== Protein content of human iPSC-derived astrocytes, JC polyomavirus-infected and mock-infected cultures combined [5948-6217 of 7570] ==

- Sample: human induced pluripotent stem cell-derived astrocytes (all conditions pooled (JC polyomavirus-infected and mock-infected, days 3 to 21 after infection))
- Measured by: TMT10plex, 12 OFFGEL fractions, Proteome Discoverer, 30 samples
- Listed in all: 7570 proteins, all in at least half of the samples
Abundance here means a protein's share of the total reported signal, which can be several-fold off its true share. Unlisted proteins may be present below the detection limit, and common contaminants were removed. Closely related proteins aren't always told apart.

Probable JmjC domain-containing histone demethylation protein 2C (JMJD1C): 4.1 ppm; Methyl-CpG-binding domain protein 2 (MBD2): 4.1 ppm; Phosphatidylinositol-4,5-bisphosphate 3-kinase (PIK3CD): 4.1 ppm; Tyrosine-protein kinase (TYK2): 4.1 ppm; Heparan-alpha-glucosaminide N-acetyltransferase (HGSNAT): 4.1 ppm; Glycoprotein-N-acetylgalactosamine 3-beta-galactosyltransferase 1 (C1GALT1): 4.1 ppm; Pre-mRNA-processing factor 17 (CDC40): 4.1 ppm; E3 ubiquitin-protein ligase RNF123 (RNF123): 4.1 ppm; Ubiquitin carboxyl-terminal hydrolase 13 (USP13): 4.1 ppm; Zinc fingers and homeoboxes protein 1 (ZHX1): 4.1 ppm; DCN1-like protein 3 (DCUN1D3): 4.1 ppm; Arf-GAP with GTPase, ANK repeat and PH domain-containing protein 3 (AGAP3): 4.1 ppm; MSL complex subunit 3 (MSL3): 4.1 ppm; Serine/threonine-protein kinase 11-interacting protein (STK11IP): 4.1 ppm; F-box/LRR-repeat protein 2 (FBXL2): 4.1 ppm; Cytochrome c oxidase assembly factor 7 (COA7): 4.1 ppm.
Phosphopantothenoylcysteine decarboxylase (PPCDC): 4.1 ppm; Pentatricopeptide repeat-containing protein 2, mitochondrial (PTCD2): 4.1 ppm; Putative RNA polymerase II subunit B1 CTD phosphatase RPAP2 (RPAP2): 4.1 ppm; Equilibrative nucleoside transporter 1 (SLC29A1): 4.1 ppm; Zinc finger protein 668 (ZNF668): 4.1 ppm; NADH dehydrogenase (ubiquinone) complex I, assembly factor 6 (NDUFAF6): 4.1 ppm; Chromosome 20 open reading frame 129 (FAM83D): 4.1 ppm; Cyclin-dependent kinase 9 (CDK9): 4.1 ppm; Unconventional myosin-Vb (MYO5B): 4.1 ppm, seen in 28 of 30; Evolutionarily conserved signaling intermediate in Toll pathway, mitochondrial (ECSIT): 4.1 ppm; WD repeat domain phosphoinositide-interacting protein 4 (WDR45): 4 ppm; BRCA1-A complex subunit RAP80 (UIMC1): 4 ppm; Tripartite motif-containing protein 46 (TRIM46): 4 ppm; Glucocorticoid modulatory element-binding protein 1 (GMEB1): 4 ppm; Interleukin-17 receptor A (IL17RA): 4 ppm; Ribosomal protein S6 kinase delta-1 (RPS6KC1): 4 ppm.
KH homology domain-containing protein 4 (KHDC4): 4 ppm; Centromere protein H (CENPH): 4 ppm; BPI fold-containing family A member 1 (BPIFA1): 4 ppm; Nuclear receptor coactivator 6 (NCOA6): 4 ppm; Cathepsin F (CTSF): 4 ppm; Kelch-like ECH-associated protein 1 (KEAP1): 4 ppm; PMS1 protein homolog 1 (PMS1): 4 ppm; Protein KIBRA (WWC1): 4 ppm; ADP-ribosylation factor-like protein 4C (ARL4C): 4 ppm; von Willebrand factor A domain-containing protein 1 (VWA1): 4 ppm; FERM domain-containing protein 6 (FRMD6): 4 ppm; Stonin-2 (STON2): 4 ppm, seen in 20 of 30; Consortin (CNST): 4 ppm; Dolichol-phosphate mannosyltransferase subunit 3 (DPM3): 4 ppm; EGF domain-specific O-linked N-acetylglucosamine transferase (EOGT): 4 ppm; Trinucleotide repeat-containing gene 6A protein (TNRC6A): 4 ppm.
Amyloid-like protein 1 (APLP1): 4 ppm; Acyl-coenzyme A diphosphatase NUDT19 (NUDT19): 4 ppm; Alpha-1,3-mannosyl-glycoprotein 4-beta-N-acetylglucosaminyltransferase B (MGAT4B): 4 ppm; Breast cancer type 2 susceptibility protein (BRCA2): 4 ppm; Son of sevenless homolog 2 (SOS2): 4 ppm; Inhibitor of growth protein 1 (ING1): 4 ppm, seen in 20 of 30; ATPase WRNIP1 (WRNIP1): 4 ppm; Pleckstrin homology domain-containing family A member 4 (PLEKHA4): 4 ppm; Little elongation complex subunit 1 (ICE1): 4 ppm; RNA-binding motif, single-stranded-interacting protein 3 (RBMS3): 3.9 ppm; D-2-hydroxyglutarate dehydrogenase, mitochondrial (D2HGDH): 3.9 ppm; Vang-like protein 1 (VANGL1): 3.9 ppm; Chromodomain-helicase-DNA-binding protein 9 (CHD9): 3.9 ppm; Protocadherin Fat 4 (FAT4): 3.9 ppm; G2 and S phase-expressed protein 1 (GTSE1): 3.9 ppm; Oncostatin-M-specific receptor subunit beta (OSMR): 3.9 ppm.
Cell adhesion molecule 3 (CADM3): 3.9 ppm; Trinucleotide repeat-containing gene 18 protein (TNRC18): 3.9 ppm; HLA class II histocompatibility antigen, DO alpha chain (HLA-DOA): 3.9 ppm; High affinity copper uptake protein 1 (SLC31A1): 3.9 ppm; Fibroblast growth factor 1 (FGF1): 3.9 ppm; Nuclear respiratory factor 1 (NRF1): 3.9 ppm, seen in 20 of 30; DGAT1/2-independent enzyme synthesizing storage lipids (TMEM68): 3.9 ppm; Cx9C motif-containing protein 4 (CMC4): 3.9 ppm; Unconventional myosin-X (MYO10): 3.9 ppm; PAS domain-containing serine/threonine-protein kinase (PASK): 3.9 ppm; AN1-type zinc finger protein 6 (ZFAND6): 3.9 ppm; Cell cycle control protein (TMEM30A): 3.9 ppm; MAP kinase-activated protein kinase 3 (MAPKAPK3): 3.9 ppm; Uracil phosphoribosyltransferase homolog (UPRT): 3.9 ppm; Ribonuclease H1 (RNASEH1): 3.9 ppm; Protein FAM135A (FAM135A): 3.9 ppm.
BCAS3 microtubule associated cell migration factor (BCAS3): 3.9 ppm; Xylulose kinase (XYLB): 3.9 ppm; BRI3-binding protein (BRI3BP): 3.9 ppm; Leukocyte receptor cluster member 8 (LENG8): 3.9 ppm; Receptor-type tyrosine-protein phosphatase gamma (PTPRG): 3.9 ppm; Transcription factor Sp3 (SP3): 3.8 ppm; DNA-directed primase/polymerase protein (PRIMPOL): 3.8 ppm; Rab GTPase-activating protein 1-like (RABGAP1L): 3.8 ppm; Ubiquitin carboxyl-terminal hydrolase 33 (USP33): 3.8 ppm; Ubiquinone biosynthesis monooxygenase COQ6, mitochondrial (COQ6): 3.8 ppm; Disintegrin and metalloproteinase domain-containing protein 22 (ADAM22): 3.8 ppm; Heparanase (HPSE): 3.8 ppm; Diacylglycerol kinase zeta (DGKZ): 3.8 ppm; Platelet-derived growth factor receptor beta (PDGFRB): 3.8 ppm; Zinc finger protein 48 (ZNF48): 3.8 ppm; Histone H2A type 2-B (H2AC21): 3.8 ppm, seen in 29 of 30.
Serine/threonine-protein phosphatase 2A 56 kDa regulatory subunit beta isoform (PPP2R5B): 3.8 ppm; Spermatogenesis-associated protein 33 (SPATA33): 3.8 ppm; E3 ubiquitin-protein ligase UBR3 (UBR3): 3.8 ppm; Mas-related G-protein coupled receptor member F (MRGPRF): 3.8 ppm; Retinol dehydrogenase 10 (RDH10): 3.8 ppm; DNA-directed RNA polymerase III subunit RPC2 (POLR3B): 3.8 ppm; Immunoglobulin superfamily DCC subclass member 4 (IGDCC4): 3.8 ppm; HAUS augmin-like complex subunit 5 (HAUS5): 3.8 ppm; NLR family member X1 (NLRX1): 3.8 ppm; F-box/LRR-repeat protein 17 (FBXL17): 3.8 ppm; DNA-directed RNA polymerase II subunit RPB4 (POLR2D): 3.8 ppm; Mitochondrial import inner membrane translocase subunit Tim29 (TIMM29): 3.8 ppm; Tight junction-associated protein 1 (TJAP1): 3.8 ppm; WD repeat, SAM and U-box domain-containing protein 1 (WDSUB1): 3.8 ppm; GEM-interacting protein (GMIP): 3.8 ppm; Protein furry homolog (FRY): 3.8 ppm.
Protocadherin-7 (PCDH7): 3.8 ppm; Protein O-mannosyl-transferase TMTC4 (TMTC4): 3.8 ppm, seen in 20 of 30; Sodium channel and clathrin linker 1 (SCLT1): 3.8 ppm; Protein sprouty homolog 4 (SPRY4): 3.8 ppm; Anaphase-promoting complex subunit 10 (ANAPC10): 3.8 ppm; WW domain-binding protein 4 (WBP4): 3.8 ppm; Microprocessor complex subunit DGCR8 (DGCR8): 3.8 ppm; Proton-transporting V-type ATPase complex assembly regulator TMEM9 (TMEM9): 3.8 ppm; Receptor protein-tyrosine kinase (EPHB4): 3.7 ppm; Transmembrane protein 59 (TMEM59): 3.7 ppm, seen in 20 of 30; Zinc finger CCHC domain-containing protein 17 (ZCCHC17): 3.7 ppm; PX domain-containing protein 1 (PXDC1): 3.7 ppm; Rhomboid domain-containing protein 3 (RHBDD3): 3.7 ppm, seen in 20 of 30; Fibrinogen C domain-containing protein 1 (FIBCD1): 3.7 ppm; Endonuclease 8-like 2 (NEIL2): 3.7 ppm; Junction-mediating and -regulatory protein (JMY): 3.7 ppm.
Transmembrane protein 192 (TMEM192): 3.7 ppm, seen in 20 of 30; DNA topoisomerase 3-beta-1 (TOP3B): 3.7 ppm; SH2B adapter protein 1 (SH2B1): 3.7 ppm; Volume-regulated anion channel subunit LRRC8E (LRRC8E): 3.7 ppm; Alpha-actinin-2 (ACTN2): 3.7 ppm, seen in 20 of 30; Protein adenylyltransferase SelO, mitochondrial (SELENOO): 3.7 ppm; Bcl2-associated agonist of cell death (BAD): 3.7 ppm; Sodium- and chloride-dependent taurine transporter (SLC6A6): 3.7 ppm; E3 ubiquitin-protein ligase Hakai (CBLL1): 3.7 ppm; Diacylglycerol kinase theta (DGKQ): 3.7 ppm; Cerebellar degeneration-related protein 2 (CDR2): 3.7 ppm; RWD domain containing 4A (RWDD4): 3.7 ppm; Tetratricopeptide repeat protein 13 (TTC13): 3.7 ppm; CLK4-associating serine/arginine-rich protein (CLASRP): 3.7 ppm; Ubiquitin carboxyl-terminal hydrolase 46 (USP46): 3.7 ppm; Beta/gamma crystallin domain-containing protein 1 (CRYBG1): 3.7 ppm, seen in 20 of 30.
Cytosolic iron-sulfur assembly component 3 (CIAO3): 3.7 ppm; Pre-rRNA-processing protein TSR2 homolog (TSR2): 3.6 ppm; Centrin-3 (CETN3): 3.6 ppm, seen in 20 of 30; Serine/threonine-protein kinase greatwall (MASTL): 3.6 ppm; Threonylcarbamoyl-AMP synthase (YRDC): 3.6 ppm; UPF0461 protein C5orf24 (C5orf24): 3.6 ppm; Exosome complex component CSL4 (EXOSC1): 3.6 ppm; BCLAF1 and THRAP3 family member 3 (BCLAF3): 3.6 ppm; Non-homologous end-joining factor 1 (NHEJ1): 3.6 ppm; RNA 3'-terminal phosphate cyclase-like protein (RCL1): 3.6 ppm; Sentrin-specific protease 6 (SENP6): 3.6 ppm; Biogenesis of lysosome-related organelles complex 1 subunit 6 (BLOC1S6): 3.6 ppm, seen in 20 of 30; Zinc finger CCCH-type with G patch domain-containing protein (ZGPAT): 3.6 ppm; Coiled-coil domain-containing protein 186 (CCDC186): 3.6 ppm; CYFIP-related Rac1 interactor A (CYRIA): 3.6 ppm; Putative zinc finger protein 730 (ZNF730): 3.6 ppm.
R3H and coiled-coil domain-containing protein 1 (R3HCC1): 3.6 ppm; Endothelin-1 (EDN1): 3.6 ppm; N-acetylgalactosamine kinase (GALK2): 3.6 ppm; Polycomb protein EED (EED): 3.6 ppm; Zinc finger SWIM domain-containing protein 8 (ZSWIM8): 3.6 ppm; Polyribonucleotide 5'-hydroxyl-kinase Clp1 (CLP1): 3.6 ppm; Cyclin-L2 (CCNL2): 3.6 ppm; COMM domain-containing protein 3 (COMMD3): 3.6 ppm; Pleckstrin homology-like domain family A member 2 (PHLDA2): 3.6 ppm; Large ribosomal subunit protein mL52 (MRPL52): 3.6 ppm; Phospholipase D2 (PLD2): 3.6 ppm; BTB/POZ domain-containing protein 1 (BTBD1): 3.6 ppm; Centrosome-associated protein 350 (CEP350): 3.6 ppm; Cysteine-rich and transmembrane domain-containing protein 1 (CYSTM1): 3.5 ppm; Signal peptidase complex catalytic subunit SEC11 (SEC11C): 3.5 ppm; Beta-1,4-galactosyltransferase 4 (B4GALT4): 3.5 ppm.
D-aminoacyl-tRNA deacylase 2 (DTD2): 3.5 ppm; Coiled-coil domain-containing protein 9B (CCDC9B): 3.5 ppm; Protein unc-45 homolog B (UNC45B): 3.5 ppm, seen in 20 of 30; Secretion-regulating guanine nucleotide exchange factor (SERGEF): 3.5 ppm; Macoilin (MACO1): 3.5 ppm; 2-methoxy-6-polyprenyl-1,4-benzoquinol methylase, mitochondrial (COQ5): 3.5 ppm; Aminomethyltransferase, mitochondrial (AMT): 3.5 ppm; Zinc finger protein 385A (ZNF385A): 3.5 ppm; Cullin-9 (CUL9): 3.5 ppm; Uncharacterized protein KIAA2013 (KIAA2013): 3.5 ppm, seen in 20 of 30; ATPase family gene 2 protein homolog B (AFG2B): 3.5 ppm; CaM kinase-like vesicle-associated protein (CAMKV): 3.5 ppm; Deoxyhypusine synthase (DHPS): 3.5 ppm; Zinc finger protein 652 (ZNF652): 3.5 ppm, seen in 20 of 30; ETS-related transcription factor Elf-2 (ELF2): 3.5 ppm, seen in 20 of 30; Protein PTHB1 (BBS9): 3.5 ppm.
V-set and transmembrane domain-containing protein 2-like protein (VSTM2L): 3.5 ppm; Inhibitor of Bruton tyrosine kinase (IBTK): 3.5 ppm; ADP-ribose glycohydrolase MACROD2 (MACROD2): 3.5 ppm; Frizzled-7 (FZD7): 3.5 ppm; Zinc finger homeobox protein 3 (ZFHX3): 3.5 ppm; ATP-binding cassette sub-family A member 2 (ABCA2): 3.5 ppm; Transmembrane protein 161A (TMEM161A): 3.5 ppm; Serine/threonine-protein kinase ATR (ATR): 3.5 ppm; Pleckstrin homology domain-containing family M member 1 (PLEKHM1): 3.5 ppm; Leucine-rich repeat-containing protein 1 (LRRC1): 3.5 ppm; (3R)-3-hydroxyacyl-CoA dehydrogenase (HSD17B8): 3.5 ppm; Septin-6 (SEPTIN6): 3.5 ppm; Probable RNA polymerase II nuclear localization protein SLC7A6OS (SLC7A6OS): 3.5 ppm; STING ER exit protein (STEEP1): 3.5 ppm; Alpha-(1,6)-fucosyltransferase (FUT8): 3.5 ppm; Sulfite oxidase, mitochondrial (SUOX): 3.5 ppm.
Glycoprotein integral membrane protein 1 (GINM1): 3.4 ppm, seen in 20 of 30; Chromodomain Y-like protein (CDYL): 3.4 ppm; Mitotic checkpoint serine/threonine-protein kinase BUB1 (BUB1): 3.4 ppm; Bifunctional 3'-phosphoadenosine 5'-phosphosulfate synthase 2 (PAPSS2): 3.4 ppm; Runt-related transcription factor 2 (RUNX2): 3.4 ppm; C4a anaphylatoxin (C4B): 3.4 ppm; GATOR2 complex protein WDR59 (WDR59): 3.4 ppm; Glycerol kinase (GK): 3.4 ppm; Mediator of RNA polymerase II transcription subunit 8 (MED8): 3.4 ppm, seen in 20 of 30; U5 small nuclear ribonucleoprotein TSSC4 (TSSC4): 3.4 ppm; Protein kinase C epsilon type (PRKCE): 3.4 ppm; Protein arginine N-methyltransferase 6 (PRMT6): 3.4 ppm, seen in 20 of 30; SWI/SNF-related matrix-associated actin-dependent regulator of chromatin subfamily E member 1-related (HMG20B): 3.4 ppm; Intersex-like protein (MED29): 3.4 ppm; Carbohydrate sulfotransferase 7 (CHST7): 3.4 ppm; Synaptogyrin-2 (SYNGR2): 3.4 ppm.
Repulsive guidance molecule B (RGMB): 3.4 ppm; 5'-AMP-activated protein kinase catalytic subunit alpha-2 (PRKAA2): 3.4 ppm; Centrosomal protein of 78 kDa (CEP78): 3.4 ppm; Vacuolar protein sorting-associated protein 37C (VPS37C): 3.4 ppm; Zinc finger protein 629 (ZNF629): 3.4 ppm; BBSome complex member BBS5 (BBS5): 3.4 ppm, seen in 20 of 30; Membrane protein MLC1 (MLC1): 3.4 ppm; Ubiquitin carboxyl-terminal hydrolase 28 (USP28): 3.4 ppm; Transcription factor E2-alpha (TCF3): 3.4 ppm; Transcriptional regulator Kaiso (ZBTB33): 3.4 ppm; Histone-lysine N-methyltransferase 2D (KMT2D): 3.4 ppm; Centrosomal protein of 170 kDa protein B (CEP170B): 3.4 ppm; Methyltransferase HEMK2 (HEMK2): 3.4 ppm; Neurobeachin-like protein 1 (NBEAL1): 3.4 ppm; Ribosomal oxygenase 1 (RIOX1): 3.4 ppm, seen in 20 of 30; Brother of CDO (BOC): 3.4 ppm.
Metal transporter CNNM4 (CNNM4): 3.4 ppm; TELO2-interacting protein 2 (TTI2): 3.4 ppm; Single-stranded DNA-binding protein 4 (SSBP4): 3.3 ppm; BBSome complex member BBS7 (BBS7): 3.3 ppm; Serine protease FAM111B (FAM111B): 3.3 ppm; Tetratricopeptide repeat protein 14 (TTC14): 3.3 ppm; Intraflagellar transport protein 25 homolog (IFT25): 3.3 ppm; Aldehyde oxidase (AOX1): 3.3 ppm; RNA/RNP complex-1-interacting phosphatase (DUSP11): 3.3 ppm; Mitochondrial GTPase 1 (MTG1): 3.3 ppm; Nuclear factor 1 B-type (NFIB): 3.3 ppm; MLX-interacting protein (MLXIP): 3.3 ppm; Protein ELFN1 (ELFN1): 3.3 ppm; Plexin-B3 (PLXNB3): 3.3 ppm; Protein OSCP1 (OSCP1): 3.3 ppm; Dedicator of cytokinesis protein 4 (DOCK4): 3.3 ppm, seen in 20 of 30.
Serpin B13 (SERPINB13): 3.3 ppm; UPF0415 protein C7orf25 (C7orf25): 3.3 ppm; E3 SUMO-protein ligase ZNF451 (ZNF451): 3.3 ppm; Protein-tyrosine-phosphatase (PTPRJ): 3.3 ppm; GON-4-like protein (GON4L): 3.3 ppm; Ribonuclease P protein subunit p14 (RPP14): 3.3 ppm, seen in 20 of 30; Metal-response element-binding transcription factor 2 (MTF2): 3.3 ppm; Diaphanous homolog 2 (Drosophila), isoform CRA_c (DIAPH2): 3.3 ppm; TM2 domain-containing protein 2 (TM2D2): 3.3 ppm; Complement C1q tumor necrosis factor-related protein 5 (C1QTNF5): 3.2 ppm; Interferon regulatory factor 9 (IRF9): 3.2 ppm; Caspase recruitment domain-containing protein 10 (CARD10): 3.2 ppm; Eukaryotic translation initiation factor 2-alpha kinase 3 (EIF2AK3): 3.2 ppm; Transmembrane protein 70, mitochondrial (TMEM70): 3.2 ppm.